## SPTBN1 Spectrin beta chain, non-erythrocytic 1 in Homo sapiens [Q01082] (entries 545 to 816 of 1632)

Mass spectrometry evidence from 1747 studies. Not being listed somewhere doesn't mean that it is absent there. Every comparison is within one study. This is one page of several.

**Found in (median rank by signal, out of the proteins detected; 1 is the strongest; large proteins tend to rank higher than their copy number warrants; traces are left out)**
RPMI-8226 cells | #320 of 4900 (3 studies, 100 to 890)
neural stem cell spheroids | #240 of 2600 (1 study)
Mast97 cells | #430 of 8700 (1 study)
intrahepatic cholangiocarcinoma cell lines | #240 of 2700 (1 study)
aortic endothelial cells | #360 of 6100 (2 studies, 53 to 680)
thyroid gland | #300 of 4000 (3 studies, 59 to 390)
MM.1S cells | #350 of 5600 (8 studies, middle half 240 to 480)
skin tumor | #380 of 6500 (1 study)
hepatic progenitor cells | #270 of 3400 (1 study)
SK-N-BE(2) cells | #380 of 6600 (2 studies, 86 to 680)
differentiated SH-SY5Y cells | #170 of 1300 (1 study)
cardiac organoids | #300 of 3900 (1 study)
skull | #310 of 4200 (2 studies, 270 to 350)
SCaBER cells | #360 of 5400 (1 study)
EA.hy926 cells | #430 of 7900 (2 studies, 220 to 650)
Flp-In T-REx 293 cells | #440 of 8300 (1 study)
SK-HEP-1 cells | #300 of 3600 (1 study)
KM12C cells | #400 of 6800 (1 study)
T cells | #300 of 3700 (7 studies, 150 to 850)
peripheral nerve | #100 of 450 (1 study)
liver | #340 of 4700 (21 studies, middle half 130 to 460)
NBL-S cells | #310 of 3900 (1 study)
PC-3 and PC-3M cells | #260 of 2600 (1 study)
kidney organoids | #310 of 3800 (2 studies, 280 to 340)
cerebral organoids | #380 of 5700 (8 studies, middle half 220 to 540)
ovary | #300 of 3600 (2 studies, 250 to 350)
NCI-H1975 cells | #380 of 5500 (2 studies, 81 to 670)
cholangiocytes | #440 of 7500 (1 study)
HaCaT cells | #260 of 2500 (9 studies, middle half 140 to 450)
CaOV3 cells | #360 of 5000 (1 study)
naive B cells | #300 of 3300 (2 studies, 140 to 450)
gastric tumor tissue immune cells | #210 of 1600 (1 study)
pelvis | #390 of 5400 (1 study)
pancreatic ductal adenocarcinoma cells | #200 of 1400 (1 study)
RD cells | #460 of 7700 (2 studies, 170 to 760)
Hs68 cells | #180 of 1200 (1 study)
iPSC-derived cortical neurons | #390 of 5500 (2 studies, 11 to 770)
LX-2 cells | #450 of 7300 (2 studies, 340 to 570)
lung endothelial cells | #490 of 8500 (1 study)
cardiac microtissue | #320 of 3300 (1 study)
vertebra | #420 of 5700 (1 study)
dermal fibroblasts | #400 of 5300 (10 studies, middle half 200 to 500)
kidney endothelial cells | #510 of 8500 (1 study)
EOL-1 cells | #420 of 5900 (1 study)
RCC4 cells | #440 of 6300 (1 study)
HMC3 cells | #500 of 8100 (2 studies, 410 to 580)
MFM223 and MDA-MB-231 cells | #460 of 6900 (1 study)
peritoneum | #100 of 320 (1 study)
liver endothelial cells | #510 of 8400 (1 study)
cardiac fibroblasts | #320 of 3200 (2 studies, 64 to 570)
SW48 cells | #330 of 3400 (1 study)
bile duct | #300 of 2800 (2 studies, 230 to 360)
cardiac endothelial cells | #520 of 8400 (1 study)
induced hepatocytes | #440 of 5900 (1 study)
NB4 cells | #400 of 4900 (2 studies, 310 to 500)
prostate cancer cells | #480 of 7100 (3 studies, 86 to 1200)
prostate cancer organoids | #490 of 7100 (1 study)
H226 cells | #320 of 3100 (1 study)
OPM-2 cells | #520 of 8100 (1 study)
liver metastasis | #490 of 7000 (1 study)
NLF cells | #350 of 3600 (1 study)
LPS141 cells | #480 of 6600 (1 study)
myocardium | #310 of 2800 (1 study)
heart | #290 of 2400 (6 studies, 25 to 390)
H1975 cells | #320 of 3000 (1 study)
coronary artery endothelial cells | #370 of 3900 (4 studies, 13 to 1400)
epidermis | #260 of 1900 (5 studies, 81 to 710)
KCNR cells | #560 of 8700 (1 study)
BT40 cells | #410 of 4600 (1 study)
neural progenitor cells | #380 of 4000 (6 studies, 160 to 1300)
MAST109 cells | #560 of 8700 (1 study)
NT2 cells | #470 of 6100 (2 studies, 150 to 800)
Hs 766T cells | #300 of 2400 (2 studies, 290 to 300)
pelvis bone marrow | #450 of 5500 (1 study)
hepatocyte-like cells | #350 of 3300 (1 study)
blood outgrowth endothelial cells | #560 of 8300 (1 study)
prostate | #310 of 2500 (4 studies, 120 to 570)
umbilical vein endothelial cells | #390 of 4100 (6 studies, 120 to 1100)
HAP1 cells | #520 of 7000 (12 studies, middle half 34 to 700)
T-REx-293 cells | #520 of 7100 (2 studies, 190 to 860)
oral squamous cell carcinoma | #420 of 4600 (1 study)
olfactory mucosa | #360 of 3300 (1 study)
HCC38 cells | #200 of 960 (1 study)
H292 cells | #260 of 1700 (1 study)
Panc-1 cells | #460 of 5300 (9 studies, middle half 160 to 640)
epidermal keratinocytes | #350 of 2900 (3 studies, 290 to 560)
Huh-7 Lunet cells | #330 of 2700 (1 study)
brain endothelial cells | #590 of 8500 (1 study)
neural stem cells | #600 of 8400 (2 studies, 400 to 800)
pancreatic stellate cells | #340 of 2600 (2 studies, 82 to 590)
DU145 cells | #520 of 6200 (2 studies, 500 to 540)
ML-2 cells | #500 of 5800 (1 study)
hCMEC/D3 cells | #490 of 5500 (2 studies, 210 to 780)
uterine fluid | #330 of 2400 (1 study)
cortical plate | #340 of 2600 (1 study)
CHLA-266 cells | #350 of 2700 (1 study)
anus | #340 of 2600 (1 study)
HPB-ALL cells | #380 of 3200 (1 study)
EGI-1 cells | #520 of 5800 (1 study)
exocrine pancreas | #520 of 5800 (2 studies, 490 to 540)
white blood cells | #310 of 2100 (2 studies, 270 to 360)
OV81.2 cells | #580 of 7200 (1 study)
HUVEC | #530 of 6000 (7 studies, 18 to 820)
differentiated neurons | #390 of 3200 (1 study)
AML blasts | #520 of 5800 (2 studies, 250 to 800)
limbal epithelial stem cells | #440 of 4100 (1 study)
bone marrow leukemic blasts | #320 of 2200 (1 study)
HL-60 cells | #470 of 4600 (6 studies, 130 to 1600)
BJ fibroblasts | #350 of 2500 (1 study)
small intestine epithelium | #210 of 890 (1 study)
oral squamous cell carcinoma tissue | #290 of 1700 (1 study)
right atrial appendage | #440 of 3900 (1 study)
CD8+ T cells | #340 of 2400 (4 studies, 88 to 1800)
QH cells | #420 of 3500 (1 study)
urinary bladder | #480 of 4600 (1 study)
143B cells | #480 of 4500 (1 study)
carotid atherosclerotic plaque | #400 of 3000 (2 studies, 26 to 760)
HEK293 cells | #540 of 5400 (53 studies, middle half 220 to 880)
brain organoids (Homo sapiens with Oropouche virus) | #530 of 5200 (1 study)
HMy2.C1R cells | #640 of 7700 (1 study)
MCF7-TR cells | #410 of 3100 (1 study)
vertebra bone marrow | #540 of 5400 (1 study)
gastric tumor stroma | #290 of 1500 (1 study)
MIA PaCa-2 cells | #530 of 5100 (13 studies, middle half 180 to 800)
primary hepatocytes | #520 of 4900 (3 studies, 190 to 740)
BEAS-2B cells | #370 of 2500 (3 studies, 340 to 600)
MCF-7 cells | #480 of 4200 (36 studies, middle half 200 to 890)
maternal-fetal contact region | #260 of 1200 (1 study)
HEK293T cells (Homo sapiens with Severe acute respiratory syndrome coronavirus 2) | #540 of 5200 (1 study)
H1792 cells | #410 of 2900 (1 study)
outer foreskin | #190 of 600 (1 study)
keratinocytes | #490 of 4100 (6 studies, 36 to 1400)
esophagus | #400 of 2800 (6 studies, 26 to 930)
menstrual blood-derived mesenchymal stem cells | #270 of 1300 (1 study)
HFF-1 cells (Homo sapiens with Monkeypox virus) | #420 of 3000 (1 study)
Ramos cells | #510 of 4500 (5 studies, 150 to 660)
iPSC-derived neural stem cells (Homo sapiens with Dengue virus) | #300 of 1500 (1 study)
leukocytes | #230 of 880 (1 study)
NCI-H23 cells | #570 of 5400 (2 studies, 520 to 620)
trophoblast stem cells | #560 of 5200 (2 studies, 10 to 1100)
HEK293T cells | #540 of 4700 (50 studies, middle half 180 to 960)
medulla-derived Silk-Ovarioids | #190 of 580 (1 study)
mobilized peripheral blood CD34+ cells | #710 of 8300 (1 study)
upper respiratory tract swabs (Homo sapiens with Severe acute respiratory syndrome coronavirus 2) | #270 of 1200 (1 study)
SNU-387 cells | #620 of 6300 (2 studies, 560 to 680)
B cells | #420 of 2900 (3 studies, 20 to 1100)
inner foreskin | #190 of 580 (1 study)
H1299 cells | #680 of 7300 (3 studies, 520 to 1200)
iPSC-derived endothelial cells | #650 of 6700 (1 study)
OMM2.5 cells | #460 of 3400 (1 study)
HCC827 cells | #540 of 4500 (2 studies, 84 to 1000)
OVCAR-3 cells | #690 of 7300 (3 studies, 440 to 1100)
alveolar type 2 epithelial cells | #410 of 2600 (1 study)
neuroepithelial stem cells | #460 of 3200 (1 study)
HEK293T cells (Homo sapiens with Human immunodeficiency virus 2) | #230 of 820 (1 study)
tonsil | #490 of 3600 (2 studies, 440 to 530)
JHOC-5 cells | #670 of 6900 (2 studies, 420 to 920)
adipose-derived stem cells | #450 of 3100 (1 study)
aortic valve | #510 of 3800 (1 study)
PANC-1 and stellate cell co-culture | #390 of 2200 (1 study)
OVCAR-8 cells | #530 of 4100 (2 studies, 430 to 630)
femoral artery | #500 of 3600 (1 study)
BT-20 cells | #640 of 6000 (2 studies, 34 to 1300)
NCI-H2030 cells | #620 of 5600 (2 studies, 590 to 660)
AC16 cells | #670 of 6500 (2 studies, 580 to 760)
KURAMOCHI cells | #590 of 5100 (1 study)
choroid plexus organoids | #660 of 6300 (1 study)
jejunal enteroids | #690 of 6700 (1 study)
LGG275 astrocytoma cells | #610 of 5300 (1 study)
iPSC-derived neural stem cells | #330 of 1500 (1 study)
melanoma tumor | #440 of 2700 (1 study)
HFF-1 cells | #580 of 4700 (4 studies, 89 to 840)
PEO1 cells | #680 of 6300 (1 study)
mural thrombus | #360 of 1700 (1 study)
Ishikawa cells | #630 of 5400 (2 studies, 89 to 1200)
Merkel cell carcinoma xenograft tumor (Homo sapiens with Mus musculus) | #890 of 11000 (1 study)
endometrial organoids | #280 of 1100 (1 study)
NCH82 cells | #440 of 2600 (1 study)
SK-MEL-2 cells | #700 of 6600 (1 study)
frontal lobe | #470 of 3000 (1 study)
gingival fibroblasts (Homo sapiens with Human alphaherpesvirus 1) | #630 of 5200 (1 study)
cortex-derived Silk-Ovarioids | #210 of 580 (1 study)
SU-DIPGXIII cells | #450 of 2600 (1 study)
anterior lens capsule | #650 of 5500 (1 study)
left ventricle myocardium | #460 of 2700 (2 studies, 260 to 670)
SUP-T1 cells | #460 of 2700 (2 studies, 110 to 820)
neuroblastoma cells | #360 of 1600 (3 studies, 24 to 440)
SEM cells | #810 of 8100 (1 study)
LP-1 cells | #810 of 8100 (1 study)
inner limiting membrane | #240 of 670 (1 study)
DAOY cells | #700 of 5900 (2 studies, 500 to 910)
MDA-MB-436 cells | #380 of 1600 (1 study)
sonicate fluid | #490 of 2700 (1 study)
EBC-1 cells | #660 of 5000 (2 studies, 380 to 940)
pluripotent stem cells | #710 of 5600 (1 study)
bone marrow mesenchymal progenitor cells | #550 of 3500 (1 study)
lung adenocarcinoma cells | #710 of 5600 (3 studies, 480 to 1400)
cerebral thrombus | #220 of 530 (1 study)
HEK293 Flp-In cells | #870 of 8400 (1 study)
MUTZ-3 cells | #610 of 4200 (1 study)
BT-474 cells | #730 of 5800 (4 studies, 60 to 1300)
epidermis of skin equivalent | #580 of 3700 (1 study)
cartilage chondrocytes | #530 of 3100 (1 study)
T24 cells | #640 of 4400 (4 studies, 34 to 1300)
iPSC-derived skeletal muscle cells | #330 of 1200 (1 study)
seminal vesicle | #410 of 1800 (1 study)
teratoma | #570 of 3400 (1 study)
HT-1080 cells | #700 of 5000 (5 studies, 73 to 1000)
MCF10A cells | #580 of 3400 (11 studies, middle half 220 to 600)
CuFi-5 cells | #610 of 3700 (1 study)
skin dermal-epidermal junction | #310 of 920 (1 study)
intestine | #500 of 2400 (2 studies, 180 to 830)
iPSC-derived dopaminergic neurons | #970 of 8800 (1 study)
IMR-90 cells | #910 of 7500 (1 study)
AMO-1 cells | #670 of 3900 (2 studies, 640 to 700)
RT-112 cells | #540 of 2600 (2 studies, 22 to 1100)
SNU-475 cells | #340 of 1000 (1 study)
bile | #490 of 2000 (2 studies, 440 to 550)
HK-2 cells | #740 of 4600 (2 studies, 270 to 1200)
H1944 cells | #570 of 2700 (1 study)
A431 cells | #870 of 6200 (4 studies, 700 to 1100)
thrombus | #460 of 1800 (2 studies, 310 to 620)
A375R cells | #830 of 5600 (1 study)
HSC-6 cells | #630 of 3200 (1 study)
iPSC-derived cardiomyocyte differentiation culture | #730 of 4400 (1 study)
SIG-M5 cells | #850 of 5800 (1 study)
jejunal enterocytes | #870 of 6200 (1 study)
BE(2)-C cells | #820 of 5400 (2 studies, 560 to 1100)
H441 cells | #970 of 7600 (3 studies, 79 to 1100)
lymph node | #500 of 2000 (1 study)
QBI-293 cells | #950 of 7000 (1 study)
A2780 cells | #980 of 7300 (3 studies, 570 to 1200)
articular chondrocytes | #720 of 4000 (2 studies, 380 to 1100)
HMEC-1 cells | #670 of 3300 (1 study)
right ventricle myocardium | #600 of 2600 (1 study)
SK-MEL-239 cells | #800 of 4700 (1 study)
IGROV1 cells | #840 of 5200 (1 study)
wound fluid | #320 of 750 (1 study)
neurons | #900 of 5800 (1 study)
SK-BR-3 cells | #880 of 5600 (3 studies, 170 to 1400)
H460 cells | #820 of 4800 (2 studies, 320 to 1300)
iPSC-derived microglia | #990 of 6700 (2 studies, 480 to 1500)
skeletal muscle organoids | #370 of 920 (1 study)
appendix | #540 of 2000 (1 study)
SeAx cells | #720 of 3500 (1 study)
patient-derived glioblastoma cells | #790 of 4100 (1 study)
iPSC-derived neural stem cells (Homo sapiens with Zika virus) | #480 of 1500 (1 study)
K562 cells | #970 of 6100 (21 studies, middle half 440 to 1500)
telencephalic organoids | #960 of 5900 (1 study)
HT-29 cells | #1100 of 7100 (6 studies, 28 to 1600)
embryo | #430 of 1200 (1 study)
head and neck squamous cell carcinoma tumor | #1200 of 9200 (1 study)
outer annulus fibrosus | #490 of 1500 (1 study)
olfactory neuroepithelial cells | #690 of 2900 (1 study)
esophageal epithelium | #640 of 2500 (1 study)
IMR-32 cells | #720 of 3200 (1 study)
jejunal mucosa | #1000 of 6400 (1 study)
amniotic fluid cells | #610 of 2200 (2 studies, 380 to 830)
ventricular zone | #660 of 2600 (1 study)
SK-MEL-147 cells | #1200 of 8000 (1 study)
Flp-In 293 cells | #1100 of 7700 (1 study)
iPSC-derived midbrain dopaminergic neurons | #1100 of 6800 (2 studies, 290 to 1900)
AML cells | #1000 of 5800 (4 studies, 71 to 1700)
BLM cells | #1200 of 7700 (1 study)
THP-1 cells | #900 of 4600 (18 studies, middle half 680 to 1400)
stem cell-derived islets | #920 of 4700 (1 study)
LUHMES cells | #930 of 4700 (2 studies, 520 to 1300)
endometrial stromal cells | #490 of 1300 (1 study)
HD-MB03 cells | #900 of 4300 (2 studies, 620 to 1200)
NCI-H660 cells | #1300 of 9500 (1 study)
dermal interstitial fluid | #490 of 1300 (1 study)
endometrium | #870 of 4000 (1 study)